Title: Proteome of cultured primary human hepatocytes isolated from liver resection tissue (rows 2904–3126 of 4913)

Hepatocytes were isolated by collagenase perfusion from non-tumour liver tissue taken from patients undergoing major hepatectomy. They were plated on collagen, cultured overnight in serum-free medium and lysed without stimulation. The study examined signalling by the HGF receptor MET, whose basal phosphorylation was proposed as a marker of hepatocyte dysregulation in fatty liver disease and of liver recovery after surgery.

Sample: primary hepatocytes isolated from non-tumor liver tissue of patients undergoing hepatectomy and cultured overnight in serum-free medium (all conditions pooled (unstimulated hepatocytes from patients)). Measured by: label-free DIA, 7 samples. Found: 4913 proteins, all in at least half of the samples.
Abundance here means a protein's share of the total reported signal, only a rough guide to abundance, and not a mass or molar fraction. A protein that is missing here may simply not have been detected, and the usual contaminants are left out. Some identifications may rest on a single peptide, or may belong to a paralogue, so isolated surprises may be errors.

POLR2B (DNA-directed RNA polymerase II subunit RPB2): 13 ppm; NUMA1 (Nuclear mitotic apparatus protein 1): 13 ppm; ABCC3 (ATP-binding cassette sub-family C member 3): 13 ppm; EGLN1 (Egl nine homolog 1): 13 ppm; CCDC93 (Coiled-coil domain-containing protein 93): 13 ppm; SLC22A7 (Solute carrier family 22 member 7): 13 ppm; EMC4 (ER membrane protein complex subunit 4): 13 ppm; TBC1D9B (TBC1 domain family member 9B): 13 ppm; ATP2B1 (Plasma membrane calcium-transporting ATPase 1): 13 ppm; EFL1 (Elongation factor-like GTPase 1): 13 ppm.
RTP3 (Receptor-transporting protein 3): 13 ppm; SEH1L (Nucleoporin SEH1): 13 ppm; TTC4 (Tetratricopeptide repeat protein 4): 13 ppm; CRELD2 (Protein disulfide isomerase CRELD2): 13 ppm; DNAJC1 (DnaJ homolog subfamily C member 1): 13 ppm; RAP2C (Ras-related protein Rap-2c): 13 ppm; PPP1CC (Serine/threonine-protein phosphatase PP1-gamma catalytic subunit): 13 ppm; SRSF5 (Serine/arginine-rich splicing factor 5): 13 ppm; RBM4 (RNA-binding protein 4): 13 ppm; B3GAT3 (Galactosylgalactosylxylosylprotein 3-beta-glucuronosyltransferase 3): 13 ppm.
GPAM (Glycerol-3-phosphate acyltransferase 1, mitochondrial): 13 ppm; SULT1A3/SULT1A4 (Sulfotransferase 1A3): 13 ppm; PARP9 (Protein mono-ADP-ribosyltransferase PARP9): 13 ppm; GOSR2 (Golgi SNAP receptor complex member 2): 13 ppm; PRPF31 (U4/U6 small nuclear ribonucleoprotein Prp31): 13 ppm; NT5C3A (Cytosolic 5'-nucleotidase 3A): 13 ppm; IGHV3OR16-9 (Immunoglobulin heavy variable 3/OR16-9 (non-functional)): 13 ppm; SMAD2 (Mothers against decapentaplegic homolog 2): 13 ppm; NHLRC3 (NHL repeat-containing protein 3): 13 ppm; YME1L1 (ATP-dependent zinc metalloprotease YME1L1): 13 ppm.
SAFB (Scaffold attachment factor B1): 13 ppm; CTPS1 (CTP synthase 1): 13 ppm; AARSD1 (Alanyl-tRNA editing protein Aarsd1): 13 ppm; NEU1 (Sialidase-1): 13 ppm; HINT3 (Adenosine 5'-monophosphoramidase HINT3): 13 ppm; AKR1B1 (Aldo-keto reductase family 1 member B1): 13 ppm; PTDSS1 (Phosphatidylserine synthase 1): 13 ppm; PPM1F (Protein phosphatase 1F): 13 ppm; RBM25 (RNA-binding protein 25): 13 ppm; ROCK1 (Rho-associated protein kinase 1): 13 ppm.
TSG101 (Tumor susceptibility gene 101 protein): 13 ppm; HLA-E (HLA class I histocompatibility antigen, alpha chain E): 13 ppm; ATG7 (Ubiquitin-like modifier-activating enzyme ATG7): 13 ppm; SART3 (Spliceosome associated factor 3, U4/U6 recycling protein): 13 ppm; PPM1G (Protein phosphatase 1G): 13 ppm; SPG7 (Mitochondrial inner membrane m-AAA protease component paraplegin): 13 ppm; PRPF6 (Pre-mRNA-processing factor 6): 13 ppm; MRPL54 (Large ribosomal subunit protein mL54): 13 ppm; MARS2 (Methionine--tRNA ligase, mitochondrial): 13 ppm; GRAMD4 (GRAM domain-containing protein 4): 13 ppm.
RAD50 (DNA repair protein RAD50): 13 ppm; EARS2 (Nondiscriminating glutamyl-tRNA synthetase EARS2, mitochondrial): 13 ppm; TRIM56 (E3 ubiquitin-protein ligase TRIM56): 13 ppm; ABCA8 (ATP-binding cassette sub-family A member 8): 13 ppm; MPP1 (55 kDa erythrocyte membrane protein): 13 ppm; ARAF (Serine/threonine-protein kinase A-Raf): 13 ppm; IL18 (Interleukin-18): 13 ppm; RAB6D (Ras-related protein Rab-6D): 13 ppm; ACTN4 (Alpha-actinin-4): 13 ppm; CFH (Complement factor H): 13 ppm.
SWAP70 (Switch-associated protein 70): 13 ppm; PUDP (Pseudouridine-5'-phosphatase): 13 ppm; IMPA1 (Inositol monophosphatase 1): 13 ppm; LIPA (Lysosomal acid lipase/cholesteryl ester hydrolase): 13 ppm; GSTM4 (Glutathione S-transferase Mu 4): 13 ppm; METAP2 (Methionine aminopeptidase 2): 13 ppm; DNAJB4 (DnaJ homolog subfamily B member 4): 13 ppm; HECTD1 (E3 ubiquitin-protein ligase HECTD1): 12 ppm; HS1BP3 (HCLS1-binding protein 3): 12 ppm; OTULIN (Ubiquitin thioesterase otulin): 12 ppm.
THOC3 (THO complex subunit 3): 12 ppm; RAB3GAP2 (Rab3 GTPase-activating protein non-catalytic subunit): 12 ppm; SPATS2L (SPATS2-like protein): 12 ppm; ACTL6A (Actin-like protein 6A): 12 ppm; DEK (Protein DEK): 12 ppm; PPIH (Peptidyl-prolyl cis-trans isomerase H): 12 ppm; STX17 (Syntaxin-17): 12 ppm; MCTS1 (Malignant T-cell-amplified sequence 1): 12 ppm; ARHGAP35 (Rho GTPase-activating protein 35): 12 ppm; JAGN1 (Protein jagunal homolog 1): 12 ppm.
GAPVD1 (GTPase-activating protein and VPS9 domain-containing protein 1): 12 ppm; NCEH1 (Neutral cholesterol ester hydrolase 1): 12 ppm; SLC2A9 (Solute carrier family 2, facilitated glucose transporter member 9): 12 ppm; COL18A1 (Collagen alpha-1(XVIII) chain): 12 ppm; TATDN1 (Deoxyribonuclease TATDN1): 12 ppm; NMD3 (60S ribosomal export protein NMD3): 12 ppm; MRPL41 (Large ribosomal subunit protein mL41): 12 ppm; HSPA13 (Heat shock 70 kDa protein 13): 12 ppm; RRAGA (Ras-related GTP-binding protein A): 12 ppm; TMEM245 (Transmembrane protein 245): 12 ppm.
NSUN6 (tRNA (cytosine(72)-C(5))-methyltransferase NSUN6): 12 ppm; FGD4 (FYVE, RhoGEF and PH domain-containing protein 4): 12 ppm; RUFY1 (RUN and FYVE domain-containing protein 1): 12 ppm; NUP35 (Nucleoporin NUP35): 12 ppm; GOLT1B (Vesicle transport protein GOT1B): 12 ppm; TAPT1 (Transmembrane anterior posterior transformation protein 1 homolog): 12 ppm; PEMT (Phosphatidylethanolamine N-methyltransferase): 12 ppm; SFT2D3 (Vesicle transport protein SFT2C): 12 ppm; MT-ND2 (NADH-ubiquinone oxidoreductase chain 2): 12 ppm; SMAP (Small acidic protein): 12 ppm.
MOB1A (MOB kinase activator 1A): 12 ppm; KALRN (Kalirin): 12 ppm; RNASE3 (Eosinophil cationic protein): 12 ppm; ARHGEF7 (Rho guanine nucleotide exchange factor 7): 12 ppm; DYNLRB1 (Dynein light chain roadblock-type 1): 12 ppm; TPRKB (EKC/KEOPS complex subunit TPRKB): 12 ppm; TOMM34 (Mitochondrial import receptor subunit TOM34): 12 ppm; LPA (Apolipoprotein(a)): 12 ppm; MICOS10 (MICOS complex subunit MIC10): 12 ppm; NAA10 (N-alpha-acetyltransferase 10): 12 ppm.
MAP1S (Microtubule-associated protein 1S): 12 ppm; CIRBP (Cold inducible RNA binding protein, isoform CRA_c): 12 ppm; CARD19 (Caspase recruitment domain-containing protein 19): 12 ppm; MRPL24 (Large ribosomal subunit protein uL24m): 12 ppm; TSPAN9 (Tetraspanin-9): 12 ppm; LANCL2 (LanC-like protein 2): 12 ppm; TIMM8A (Mitochondrial import inner membrane translocase subunit Tim8 A): 12 ppm; ATOX1 (Copper transport protein ATOX1): 12 ppm; RCC2 (Protein RCC2): 12 ppm; LYRM4 (LYR motif-containing protein 4): 12 ppm.
NRDC (Nardilysin): 12 ppm; POLR1C (DNA-directed RNA polymerases I and III subunit RPAC1): 12 ppm; MT1E (Metallothionein-1E): 12 ppm; PWP1 (Periodic tryptophan protein 1 homolog): 12 ppm; S100A11 (Protein S100-A11): 12 ppm; PIGK (GPI-anchor transamidase): 12 ppm; CSRP2 (Cysteine and glycine-rich protein 2): 12 ppm; C8A (Complement component C8 alpha chain): 12 ppm; IER3IP1 (Immediate early response 3-interacting protein 1): 12 ppm; SLC27A1 (Long-chain fatty acid transport protein 1): 12 ppm.
TUBG1 (Tubulin gamma-1 chain): 12 ppm; GUK1 (Guanylate kinase): 12 ppm; FAM185A (Protein FAM185A): 12 ppm; HIP1 (Huntingtin-interacting protein 1): 12 ppm; GRIPAP1 (GRIP1-associated protein 1): 12 ppm; CHCHD4 (Mitochondrial intermembrane space import and assembly protein 40): 12 ppm; SUMO1 (Small ubiquitin-related modifier 1): 12 ppm; KIAA1671 (Uncharacterized protein KIAA1671): 12 ppm; TIMM9 (Mitochondrial import inner membrane translocase subunit Tim9): 12 ppm; MRPL47 (Large ribosomal subunit protein uL29m): 12 ppm.
FAM8A1 (Protein FAM8A1): 12 ppm; SON (Protein SON): 12 ppm; PTPN23 (Tyrosine-protein phosphatase non-receptor type 23): 12 ppm; TXNDC9 (Thioredoxin domain-containing protein 9): 12 ppm; FLNC (Filamin-C): 12 ppm; PPP2R5D (Serine/threonine-protein phosphatase 2A 56 kDa regulatory subunit delta isoform): 12 ppm; AK6 (Adenylate kinase isoenzyme 6): 12 ppm; UBE2G1 (Ubiquitin-conjugating enzyme E2 G1): 12 ppm; CFAP20 (Cilia- and flagella-associated protein 20): 12 ppm; KPNA6 (Importin subunit alpha-7): 12 ppm.
GOLIM4 (Golgi integral membrane protein 4): 12 ppm; MRPL55 (Large ribosomal subunit protein mL55): 12 ppm; PRPF4 (U4/U6 small nuclear ribonucleoprotein Prp4): 12 ppm; STX8 (Syntaxin-8): 12 ppm; ERAP2 (Endoplasmic reticulum aminopeptidase 2): 12 ppm; MRPL22 (Large ribosomal subunit protein uL22m): 12 ppm; LMAN2L (VIP36-like protein): 12 ppm; GABARAP (Gamma-aminobutyric acid receptor-associated protein): 12 ppm; DDX23 (Probable ATP-dependent RNA helicase DDX23): 12 ppm; CDK5 (Cyclin-dependent kinase 5): 12 ppm.
SAE1 (SUMO-activating enzyme subunit 1): 12 ppm; SLC38A4 (Sodium-coupled neutral amino acid transporter 4): 12 ppm; AKT1 (RAC-alpha serine/threonine-protein kinase): 11 ppm; P4HA1 (Prolyl 4-hydroxylase subunit alpha-1): 11 ppm; EXOSC4 (Exosome complex component RRP41): 11 ppm; COMMD2 (COMM domain-containing protein 2): 11 ppm; ARFGEF1 (Brefeldin A-inhibited guanine nucleotide-exchange protein 1): 11 ppm; NOLC1 (Nucleolar and coiled-body phosphoprotein 1): 11 ppm; NDUFV3 (NADH dehydrogenase [ubiquinone] flavoprotein 3, mitochondrial): 11 ppm; COPS5 (COP9 signalosome complex subunit 5): 11 ppm.
IRF3 (Interferon regulatory factor 3): 11 ppm; SLC30A10 (Calcium/manganese antiporter SLC30A10): 11 ppm; MRPL23 (Large ribosomal subunit protein uL23m): 11 ppm; DIO1 (Type I iodothyronine deiodinase): 11 ppm; GNAI1 (Guanine nucleotide-binding protein G(i) subunit alpha-1): 11 ppm; YKT6 (Synaptobrevin homolog YKT6): 11 ppm; AQP9 (Aquaporin-9): 11 ppm; DTD1 (D-aminoacyl-tRNA deacylase 1): 11 ppm; CMC4 (Cx9C motif-containing protein 4): 11 ppm; TMEM263 (Transmembrane protein 263): 11 ppm.
BUD31 (Protein BUD31 homolog): 11 ppm; TMBIM1 (Protein lifeguard 3): 11 ppm; RBM3 (RNA-binding protein 3): 11 ppm; LSM14A (Protein LSM14 homolog A): 11 ppm; GLOD5 (Glyoxalase domain-containing protein 5): 11 ppm; RPS6KA3 (Ribosomal protein S6 kinase alpha-3): 11 ppm; RAB33B (Ras-related protein Rab-33B): 11 ppm; SCAMP2 (Secretory carrier-associated membrane protein 2): 11 ppm; SLC39A7 (Zinc transporter SLC39A7): 11 ppm; NUP93 (Nuclear pore complex protein Nup93): 11 ppm.
PISD (Phosphatidylserine decarboxylase proenzyme, mitochondrial): 11 ppm; PAFAH2 (Platelet-activating factor acetylhydrolase 2, cytoplasmic): 11 ppm; SFN (14-3-3 protein sigma): 11 ppm; SMU1 (WD40 repeat-containing protein SMU1): 11 ppm; PANK4 (4'-phosphopantetheine phosphatase): 11 ppm; ISCA1 (Iron-sulfur cluster assembly 1 homolog, mitochondrial): 11 ppm; LGALS3 (Galectin-3): 11 ppm; RBPMS (RNA-binding protein with multiple splicing): 11 ppm; ADD1 (Alpha-adducin): 11 ppm; EXOSC8 (Exosome complex component RRP43): 11 ppm.
LGALSL (Galectin-related protein): 11 ppm; NDUFAF5 (Arginine-hydroxylase NDUFAF5, mitochondrial): 11 ppm; NAV2 (Neuron navigator 2): 11 ppm; MTIF2 (Translation initiation factor IF-2, mitochondrial): 11 ppm; STAMBP (STAM-binding protein): 11 ppm; MTA2 (Metastasis-associated protein MTA2): 11 ppm; DCTD (Deoxycytidylate deaminase): 11 ppm; HLA-DQA1 (HLA class II histocompatibility antigen, DQ alpha 1 chain): 11 ppm; ARHGEF12 (Rho guanine nucleotide exchange factor 12): 11 ppm; PFN3 (Profilin-3): 11 ppm.
NAGLU (Alpha-N-acetylglucosaminidase): 11 ppm; STAT5B (Signal transducer and activator of transcription 5B): 11 ppm; MRPL2 (Large ribosomal subunit protein uL2m): 11 ppm; EFR3A (Protein EFR3 homolog A): 11 ppm; AGA (N(4)-(beta-N-acetylglucosaminyl)-L-asparaginase): 11 ppm; ANXA9 (Annexin A9): 11 ppm; ST3GAL6 (Type 2 lactosamine alpha-2,3-sialyltransferase): 11 ppm; APOM (Apolipoprotein M): 11 ppm; ARHGEF10L (Rho guanine nucleotide exchange factor 10-like protein): 11 ppm; TTC1 (Tetratricopeptide repeat protein 1): 11 ppm.
TMEM41A (Transmembrane protein 41A): 11 ppm; MRM3 (rRNA methyltransferase 3, mitochondrial): 11 ppm; BAIAP2L1 (BAR/IMD domain-containing adapter protein 2-like 1): 11 ppm.